wu:fc41f10, Wu:fc21g02, Danio rerio

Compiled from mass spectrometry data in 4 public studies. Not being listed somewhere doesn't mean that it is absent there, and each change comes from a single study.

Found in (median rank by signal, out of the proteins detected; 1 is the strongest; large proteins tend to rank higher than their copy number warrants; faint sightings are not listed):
* larval trunk: #960 of 5700 (1 study)
* larva: #1800 of 6000 (1 study)
* endothelial cells: #1100 of 2000 (1 study)
* PAC2 cells: #3300 of 6400 (1 study)

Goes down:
* day 14 (stationary phase) vs day 8 (exponential phase) — zebrafish PAC2 embryonic cell line cultured cells — 1.9× (n=4)